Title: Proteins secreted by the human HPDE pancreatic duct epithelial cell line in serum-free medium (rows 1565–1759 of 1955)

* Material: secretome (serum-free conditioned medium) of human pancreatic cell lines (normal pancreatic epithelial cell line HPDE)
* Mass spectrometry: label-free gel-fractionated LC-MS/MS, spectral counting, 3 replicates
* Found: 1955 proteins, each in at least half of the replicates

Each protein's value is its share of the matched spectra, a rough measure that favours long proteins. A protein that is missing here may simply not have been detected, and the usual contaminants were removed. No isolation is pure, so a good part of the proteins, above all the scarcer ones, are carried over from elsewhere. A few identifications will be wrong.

UBE2Z (Ubiquitin-conjugating enzyme E2 Z) [Q9H832]: 51 ppm, usual location: cytoplasm and nucleus; PCSK1 (Neuroendocrine convertase 1) [P29120]: 51 ppm, usual location: cytoplasmic vesicle and secretory vesicle; CEL (Bile salt-activated lipase) [P19835]: 51 ppm, usual location: secreted; IPO11 (Importin-11) [Q9UI26]: 51 ppm, usual location: cytoplasm and nucleus; RPL19 (Large ribosomal subunit protein eL19) [P84098]: 51 ppm, usual location: cytoplasm; DNM1L (Dynamin-1-like protein) [O00429]: 51 ppm, usual location: cytoplasm and cytosol; PHGDH (D-3-phosphoglycerate dehydrogenase) [O43175]: 51 ppm; MARCKSL1 (MARCKS-related protein) [P49006]: 51 ppm, usual location: cytoplasm and cytoskeleton.
HAT1 (Histone acetyltransferase type B catalytic subunit) [O14929]: 51 ppm, usual location: nucleus and mitochondrion; GSK3B (Glycogen synthase kinase-3 beta) [P49841]: 51 ppm, usual location: cytoplasm and nucleus; S100P (Protein S100-P) [P25815]: 51 ppm, usual location: nucleus and cytoplasm; CASP3 (Caspase-3) [P42574]: 51 ppm, usual location: cytoplasm; SEMA3A (Semaphorin-3A) [Q14563]: 51 ppm, usual location: secreted; STAT3 (Signal transducer and activator of transcription 3) [P40763]: 51 ppm, usual location: cytoplasm and nucleus; FAM114A1 (Protein NOXP20) [Q8IWE2]: 51 ppm, usual location: cytoplasm; MGAT1 (Alpha-1,3-mannosyl-glycoprotein 2-beta-N-acetylglucosaminyltransferase) [P26572]: 51 ppm, usual location: Golgi and cytoplasm.
MIX23 (Protein MIX23) [Q4VC31]: 51 ppm; ECHDC1 (Ethylmalonyl-CoA decarboxylase) [Q9NTX5]: 51 ppm, usual location: cytoplasm and cytosol; PMPCA (Mitochondrial-processing peptidase subunit alpha) [Q10713]: 51 ppm, usual location: mitochondrion; HNRNPH1 (Heterogeneous nuclear ribonucleoprotein H) [P31943]: 51 ppm, usual location: nucleus and nucleoplasm; MAN2B1 (Lysosomal alpha-mannosidase) [O00754]: 51 ppm, usual location: lysosome; LIF (Leukemia inhibitory factor) [P15018]: 51 ppm, usual location: secreted; LUC7L2/FMC1/LUC7L (Putative RNA-binding protein Luc7-like 2) [Q9Y383]: 51 ppm, usual location: nucleus and nucleoplasm; CPPED1 (Serine/threonine-protein phosphatase CPPED1) [Q9BRF8]: 51 ppm, usual location: cytoplasm.
FAM50A (Protein FAM50A) [Q14320]: 51 ppm, usual location: nucleus; JAKMIP3 (Janus kinase and microtubule-interacting protein 3) [Q5VZ66]: 51 ppm, usual location: Golgi; DRG1 (Developmentally-regulated GTP-binding protein 1) [Q9Y295]: 51 ppm, usual location: nucleus and cytoplasm; MYCBP (c-Myc-binding protein) [Q99417]: 51 ppm, usual location: cytoplasm and nucleus; LYPLA1 (Acyl-protein thioesterase 1) [O75608]: 51 ppm, usual location: cytoplasm and cell membrane; HINT2 (Adenosine 5'-monophosphoramidase HINT2) [Q9BX68]: 51 ppm, usual location: mitochondrion; BICD2 (Protein bicaudal D homolog 2) [Q8TD16]: 51 ppm, usual location: Golgi and cytoplasm; RPL26 (Large ribosomal subunit protein uL24) [P61254]: 51 ppm, usual location: cytoplasm.
LANCL1 (Glutathione S-transferase LANCL1) [O43813]: 51 ppm, usual location: cytoplasm and cell membrane; ALDH1L2/IL16 (Mitochondrial 10-formyltetrahydrofolate dehydrogenase) [Q3SY69]: 51 ppm, usual location: mitochondrion; SRP19 (Signal recognition particle 19 kDa protein) [P09132]: 51 ppm, usual location: cytoplasm and nucleus; RPL4 (Large ribosomal subunit protein uL4) [P36578]: 51 ppm, usual location: cytoplasm; TUBB8 (Tubulin beta-8 chain) [Q3ZCM7]: 51 ppm, usual location: cytoplasm and cytoskeleton; H1-2/H1-4/H1-3/… (Histone H1.2) [P16403]: 51 ppm, usual location: nucleus and chromosome; SNRPF (Small nuclear ribonucleoprotein F) [P62306]: 51 ppm, usual location: cytoplasm and cytosol; PM20D2 (Xaa-Arg dipeptidase) [Q8IYS1]: 51 ppm.
NQO2 (Ribosyldihydronicotinamide dehydrogenase [quinone]) [P16083]: 51 ppm, usual location: cytoplasm; CDH13 (Cadherin-13) [P55290]: 51 ppm, usual location: cell membrane and cytoplasm; CRYM (Ketimine reductase mu-crystallin) [Q14894]: 51 ppm, usual location: cytoplasm; SEPTIN9 (Septin-9) [Q9UHD8]: 51 ppm, usual location: cytoplasm and cytoskeleton; AP2M1 (AP-2 complex subunit mu) [Q96CW1]: 51 ppm, usual location: cell membrane and membrane; CHKB (Choline/ethanolamine kinase) [Q9Y259]: 51 ppm; DIS3 (Exosome complex exonuclease RRP44) [Q9Y2L1]: 51 ppm, usual location: cytoplasm and nucleus; OXSR1 (Serine/threonine-protein kinase OSR1) [O95747]: 51 ppm, usual location: cytoplasm.
NUDT2 (Bis(5'-nucleosyl)-tetraphosphatase [asymmetrical]) [P50583]: 51 ppm; EXT1 (Exostosin-1) [Q16394]: 51 ppm, usual location: Golgi and endoplasmic reticulum; MAP1LC3A (Microtubule-associated protein 1 light chain 3 alpha) [Q9H492]: 51 ppm, usual location: cytoplasmic vesicle and autophagosome membrane; GALNT6 (Polypeptide N-acetylgalactosaminyltransferase 6) [Q8NCL4]: 51 ppm, usual location: Golgi; TNFRSF8 (Tumor necrosis factor receptor superfamily member 8) [P28908]: 51 ppm, usual location: cell membrane and cytoplasm; CNPY4 (Protein canopy homolog 4) [Q8N129]: 51 ppm, usual location: secreted; PRSS8 (Prostasin) [Q16651]: 51 ppm, usual location: cell membrane and secreted; NCK1 (SH2/SH3 adapter protein NCK1) [P16333]: 51 ppm, usual location: cytoplasm and endoplasmic reticulum.
NUP37 (Nucleoporin Nup37) [Q8NFH4]: 51 ppm, usual location: chromosome and centromere; MELTF (Melanotransferrin) [P08582]: 51 ppm, usual location: cell membrane; IRF6 (Interferon regulatory factor 6) [O14896]: 51 ppm, usual location: nucleus and cytoplasm; PPM1F (Protein phosphatase 1F) [P49593]: 51 ppm; SPRYD4 (SPRY domain-containing protein 4) [Q8WW59]: 51 ppm; SMAP1 (Stromal membrane-associated protein 1) [Q8IYB5]: 51 ppm, usual location: cell membrane; GNAS/GNAL (Guanine nucleotide-binding protein G(s) subunit alpha isoforms short) [P63092]: 51 ppm, usual location: cell membrane; EPDR1 (Mammalian ependymin-related protein 1) [Q9UM22]: 51 ppm, usual location: lysosome and secreted.
ARL3 (ADP-ribosylation factor-like protein 3) [P36405]: 51 ppm, usual location: Golgi and cytoplasm; CGREF1 (Cell growth regulator with EF hand domain protein 1) [Q99674]: 51 ppm, usual location: secreted; FXR1/FXR2 (RNA-binding protein FXR1) [P51114]: 51 ppm, usual location: cytoplasm and cytoplasmic ribonucleoprotein granule; SECTM1 (Secreted and transmembrane protein 1) [Q8WVN6]: 51 ppm, usual location: cell membrane and secreted; ARIH1 (E3 ubiquitin-protein ligase ARIH1) [Q9Y4X5]: 51 ppm, usual location: cytoplasm and nucleus; RAVER1 (Ribonucleoprotein PTB-binding 1) [Q8IY67]: 51 ppm, usual location: nucleus and cytoplasm; GNB2 (Guanine nucleotide-binding protein G(I)/G(S)/G(T) subunit beta-2) [P62879]: 51 ppm, usual location: cytoplasm and perinuclear region; PCBD2 (Pterin-4-alpha-carbinolamine dehydratase 2) [Q9H0N5]: 51 ppm.
AAMP (Angio-associated migratory cell protein) [Q13685]: 51 ppm, usual location: cell membrane and cytoplasm; UBFD1 (Ubiquitin domain-containing protein UBFD1) [O14562]: 51 ppm; RAB8A (Ras-related protein Rab-8A) [P61006]: 51 ppm, usual location: cell membrane and Golgi; IPO4 (Importin-4) [Q8TEX9]: 51 ppm, usual location: cytoplasm and nucleus; CDH2 (Cadherin-2) [P19022]: 51 ppm, usual location: cell membrane and sarcolemma; ALDH1B1 (Aldehyde dehydrogenase X, mitochondrial) [P30837]: 51 ppm, usual location: mitochondrion; AEBP1 (Adipocyte enhancer-binding protein 1) [Q8IUX7]: 51 ppm, usual location: secreted and cytoplasm; EIF3H (Eukaryotic translation initiation factor 3 subunit H) [O15372]: 51 ppm, usual location: cytoplasm.
NPLOC4 (Nuclear protein localization protein 4 homolog) [Q8TAT6]: 51 ppm, usual location: cytoplasm and cytosol; MEAK7 (MTOR-associated protein MEAK7) [Q6P9B6]: 51 ppm, usual location: membrane and cytoplasm; PGRMC1 (Membrane-associated progesterone receptor component 1) [O00264]: 51 ppm, usual location: microsome membrane and smooth endoplasmic reticulum membrane; PYGM (Glycogen phosphorylase, muscle form) [P11217]: 51 ppm; RNF213 (E3 ubiquitin-protein ligase RNF213) [Q63HN8]: 51 ppm, usual location: cytoplasm and cytosol; CA8 (Carbonic anhydrase-related protein) [P35219]: 41 ppm; REG4 (Regenerating islet-derived protein 4) [Q9BYZ8]: 41 ppm, usual location: secreted; CWC27 (Spliceosome-associated protein CWC27 homolog) [Q6UX04]: 41 ppm, usual location: nucleus.
BTD (Biotinidase) [P43251]: 41 ppm, usual location: secreted and extracellular space; DNAJA2 (DnaJ homolog subfamily A member 2) [O60884]: 41 ppm, usual location: membrane; KIFBP (KIF-binding protein) [Q96EK5]: 41 ppm, usual location: cytoplasm and cytoskeleton; SERPING1 (Plasma protease C1 inhibitor) [P05155]: 41 ppm, usual location: secreted; EXT2 (Exostosin-2) [Q93063]: 41 ppm, usual location: Golgi and endoplasmic reticulum; AHNAK2 (Protein AHNAK2) [Q8IVF2]: 41 ppm, usual location: nucleus; GDF15 (Growth/differentiation factor 15) [Q99988]: 41 ppm, usual location: secreted; RPS21 (Small ribosomal subunit protein eS21) [P63220]: 41 ppm, usual location: cytoplasm and cytosol.
PDGFA (Platelet-derived growth factor subunit A) [P04085]: 41 ppm, usual location: secreted; RPA1 (Replication protein A 70 kDa DNA-binding subunit) [P27694]: 41 ppm, usual location: nucleus and pml body; QTRT2 (Queuine tRNA-ribosyltransferase accessory subunit 2) [Q9H974]: 41 ppm, usual location: cytoplasm and mitochondrion; PPP1R2B/PPP1R2 (Protein phosphatase inhibitor 2 family member B) [Q6NXS1]: 41 ppm; STRN3 (Striatin-3) [Q13033]: 41 ppm, usual location: cytoplasm and membrane; DIABLO (Diablo IAP-binding mitochondrial protein) [Q9NR28]: 41 ppm, usual location: mitochondrion and cytoplasm; PCYT2 (Ethanolamine-phosphate cytidylyltransferase) [Q99447]: 41 ppm; DHDH (Trans-1,2-dihydrobenzene-1,2-diol dehydrogenase) [Q9UQ10]: 41 ppm.
PBDC1 (Protein PBDC1) [Q9BVG4]: 41 ppm; LYPD3 (Ly6/PLAUR domain-containing protein 3) [O95274]: 41 ppm, usual location: cell membrane; MTREX (Exosome RNA helicase MTR4) [P42285]: 41 ppm, usual location: nucleus and nucleoplasm; MAP7 (Ensconsin) [Q14244]: 41 ppm, usual location: cytoplasm and perinuclear region; PGGT1B (Geranylgeranyl transferase type-1 subunit beta) [P53609]: 41 ppm; TMBIM1 (Protein lifeguard 3) [Q969X1]: 41 ppm, usual location: membrane and lysosome; PAIP1 (Polyadenylate-binding protein-interacting protein 1) [Q9H074]: 41 ppm, usual location: cytoplasm; SMOC2 (SPARC-related modular calcium-binding protein 2) [Q9H3U7]: 41 ppm, usual location: secreted and extracellular space.
RTN4R (Reticulon-4 receptor) [Q9BZR6]: 41 ppm, usual location: cell membrane and membrane raft; DSC2 (Desmocollin-2) [Q02487]: 41 ppm, usual location: cell membrane and cell junction; ABCF1 (ATP-binding cassette sub-family F member 1) [Q8NE71]: 41 ppm, usual location: cytoplasm and nucleus; FNTB (Protein farnesyltransferase subunit beta) [P49356]: 41 ppm; ACACA (Acetyl-CoA carboxylase 1) [Q13085]: 41 ppm, usual location: cytoplasm and cytosol; PSIP1 (PC4 and SFRS1-interacting protein) [O75475]: 41 ppm, usual location: nucleus; NEFM (Neurofilament medium polypeptide) [P07197]: 41 ppm, usual location: cytoplasm and cytoskeleton; PDE5A (cGMP-specific 3',5'-cyclic phosphodiesterase) [O76074]: 41 ppm.
LSM3 (U6 snRNA-associated Sm-like protein LSm3) [P62310]: 41 ppm, usual location: nucleus; CLIC3 (Chloride intracellular channel protein 3) [O95833]: 41 ppm, usual location: nucleus and membrane; TSPAN14 (Tetraspanin-14) [Q8NG11]: 41 ppm, usual location: cell membrane; RPL27A (Large ribosomal subunit protein uL15) [P46776]: 41 ppm, usual location: cytoplasm; NAE1 (NEDD8-activating enzyme E1 regulatory subunit) [Q13564]: 41 ppm, usual location: cell membrane; PWP1 (Periodic tryptophan protein 1 homolog) [Q13610]: 41 ppm, usual location: nucleus and nucleolus; RPS26/RPS26P11 (Small ribosomal subunit protein eS26) [P62854]: 41 ppm, usual location: cytoplasm and cytosol; FABP4 (Fatty acid-binding protein, adipocyte) [P15090]: 41 ppm, usual location: cytoplasm and nucleus.
IL1RAP (Interleukin-1 receptor accessory protein) [Q9NPH3]: 41 ppm, usual location: cell membrane and secreted; CDK1/CDK3 (Cyclin-dependent kinase 1) [P06493]: 41 ppm, usual location: nucleus and cytoplasm; ATP6V1D (V-type proton ATPase subunit D) [Q9Y5K8]: 41 ppm, usual location: membrane and cytoplasmic vesicle; ABCF2 (ATP-binding cassette sub-family F member 2) [Q9UG63]: 41 ppm; RPL34 (Large ribosomal subunit protein eL34) [P49207]: 41 ppm, usual location: cytoplasm and cytosol; CBX5 (Chromobox protein homolog 5) [P45973]: 41 ppm, usual location: nucleus and chromosome; ENTPD6 (Ectonucleoside triphosphate diphosphohydrolase 6) [O75354]: 41 ppm, usual location: Golgi and secreted; H2AC6/H2AC25/H2AC4/… (Histone H2A type 1-C) [Q93077]: 41 ppm, usual location: nucleus and chromosome.
PLS1 (Plastin-1) [Q14651]: 41 ppm, usual location: cytoplasm and cell projection; POLR2G (DNA-directed RNA polymerase II subunit RPB7) [P62487]: 41 ppm, usual location: nucleus; NEDD4 (E3 ubiquitin-protein ligase NEDD4) [P46934]: 41 ppm, usual location: cytoplasm and nucleus; MOV10 (Helicase MOV-10) [Q9HCE1]: 41 ppm, usual location: cytoplasm and p-body; PPP2R5E (Serine/threonine-protein phosphatase 2A 56 kDa regulatory subunit epsilon isoform) [Q16537]: 41 ppm, usual location: cytoplasm; PPP1R9B (Neurabin-2) [Q96SB3]: 41 ppm, usual location: cytoplasm and cytoskeleton; SETD7 (Histone-lysine N-methyltransferase SETD7) [Q8WTS6]: 41 ppm, usual location: nucleus and chromosome; CDK4 (Cyclin-dependent kinase 4) [P11802]: 41 ppm, usual location: cytoplasm and nucleus.
ARPC5L (Actin-related protein 2/3 complex subunit 5-like protein) [Q9BPX5]: 41 ppm, usual location: cytoplasm and cytoskeleton; ANP32E (Acidic leucine-rich nuclear phosphoprotein 32 family member E) [Q9BTT0]: 41 ppm, usual location: cytoplasm and nucleus; NDUFAB1 (Acyl carrier protein, mitochondrial) [O14561]: 41 ppm, usual location: mitochondrion; HMGN2/HMGN3 (Non-histone chromosomal protein HMG-17) [P05204]: 41 ppm, usual location: nucleus and cytoplasm; TWSG1 (Twisted gastrulation protein homolog 1) [Q9GZX9]: 41 ppm, usual location: secreted; EMILIN1 (EMILIN-1) [Q9Y6C2]: 41 ppm, usual location: secreted and extracellular space; BAG2 (BAG family molecular chaperone regulator 2) [O95816]: 41 ppm; PCDHGC3 (Protocadherin gamma-C3) [Q9UN70]: 41 ppm, usual location: cell membrane.
SOD3 (Extracellular superoxide dismutase [Cu-Zn]) [P08294]: 41 ppm, usual location: secreted and extracellular space; P3H1 (Prolyl 3-hydroxylase 1) [Q32P28]: 41 ppm, usual location: endoplasmic reticulum and secreted; RPL18A (Large ribosomal subunit protein eL20) [Q02543]: 41 ppm, usual location: cytoplasm; RPL10/RPL10L (Large ribosomal subunit protein uL16) [P27635]: 41 ppm, usual location: cytoplasm; GALM (Galactose mutarotase) [Q96C23]: 41 ppm, usual location: cytoplasm; BRCC3 (Lys-63-specific deubiquitinase BRCC36) [P46736]: 41 ppm, usual location: nucleus and cytoplasm; SERPINB9 (Serpin B9) [P50453]: 41 ppm, usual location: cytoplasm; NT5C3A (Cytosolic 5'-nucleotidase 3A) [Q9H0P0]: 41 ppm, usual location: cytoplasm and endoplasmic reticulum.
APIP (Methylthioribulose-1-phosphate dehydratase) [Q96GX9]: 41 ppm, usual location: cytoplasm; DCTN3 (Dynactin subunit 3) [O75935]: 41 ppm, usual location: cytoplasm and cytoskeleton; JCHAIN (Immunoglobulin J chain) [P01591]: 41 ppm, usual location: secreted; TNFRSF6B (Tumor necrosis factor receptor superfamily member 6B) [O95407]: 41 ppm, usual location: secreted; FAF1 (FAS-associated factor 1) [Q9UNN5]: 41 ppm, usual location: nucleus; CFAP20 (Cilia- and flagella-associated protein 20) [Q9Y6A4]: 41 ppm, usual location: nucleus and cytoplasm; LSM6 (U6 snRNA-associated Sm-like protein LSm6) [P62312]: 41 ppm, usual location: cytoplasm and nucleus; SNRPN/SNRPB (Small nuclear ribonucleoprotein-associated protein N) [P63162]: 41 ppm, usual location: nucleus.
CADPS/CADPS2 (Calcium-dependent secretion activator 1) [Q9ULU8]: 41 ppm, usual location: synapse and cytoplasmic vesicle; CPB2 (Carboxypeptidase B2) [Q96IY4]: 41 ppm, usual location: secreted; PI16 (Peptidase inhibitor 16) [Q6UXB8]: 41 ppm, usual location: secreted; SNX3 (Sorting nexin-3) [O60493]: 41 ppm, usual location: early endosome and cytoplasmic vesicle; MAP2K1 (Dual specificity mitogen-activated protein kinase kinase 1) [Q02750]: 41 ppm, usual location: cytoplasm and cytoskeleton; SERBP1 (SERPINE1 mRNA-binding protein 1) [Q8NC51]: 41 ppm, usual location: cytoplasm and nucleus; NIPSNAP3A (Protein NipSnap homolog 3A) [Q9UFN0]: 41 ppm, usual location: cytoplasm and cytosol; ABRACL (Costars family protein ABRACL) [Q9P1F3]: 41 ppm.
HACD3 (Very-long-chain (3R)-3-hydroxyacyl-CoA dehydratase 3) [Q9P035]: 41 ppm, usual location: endoplasmic reticulum; APRT (Adenine phosphoribosyltransferase) [P07741]: 41 ppm, usual location: cytoplasm; AP1M2 (AP-1 complex subunit mu-2) [Q9Y6Q5]: 41 ppm, usual location: Golgi and cytoplasmic vesicle; ISOC2 (Isochorismatase domain-containing protein 2) [Q96AB3]: 41 ppm, usual location: cytoplasm and nucleus; RPL38 (Large ribosomal subunit protein eL38) [P63173]: 41 ppm, usual location: cytoplasm; HDDC3 (Guanosine-3',5'-bis(diphosphate) 3'-pyrophosphohydrolase MESH1) [Q8N4P3]: 41 ppm; RPA3 (Replication protein A 14 kDa subunit) [P35244]: 41 ppm, usual location: nucleus; ETHE1 (Persulfide dioxygenase ETHE1, mitochondrial) [O95571]: 41 ppm, usual location: cytoplasm and nucleus.
UBE2S (Ubiquitin-conjugating enzyme E2 S) [Q16763]: 41 ppm; AP1S1 (AP-1 complex subunit sigma-1A) [P61966]: 41 ppm, usual location: Golgi and cytoplasmic vesicle membrane; ABAT (4-aminobutyrate aminotransferase, mitochondrial) [P80404]: 41 ppm, usual location: mitochondrion; VPS26B (Vacuolar protein sorting-associated protein 26B) [Q4G0F5]: 41 ppm, usual location: cytoplasm and membrane; AGA (N(4)-(beta-N-acetylglucosaminyl)-L-asparaginase) [P20933]: 41 ppm, usual location: lysosome; NSF (Vesicle-fusing ATPase) [P46459]: 41 ppm, usual location: cytoplasm; RPL8 (Large ribosomal subunit protein uL2) [P62917]: 41 ppm, usual location: cytoplasm; IFI35 (Interferon-induced 35 kDa protein) [P80217]: 41 ppm, usual location: cytoplasm and nucleus.
NLE1 (Notchless protein homolog 1) [Q9NVX2]: 41 ppm, usual location: nucleus and nucleolus; SMU1 (WD40 repeat-containing protein SMU1) [Q2TAY7]: 41 ppm, usual location: cytoplasm and nucleus; GCSH (Glycine cleavage system H protein, mitochondrial) [P23434]: 41 ppm, usual location: mitochondrion.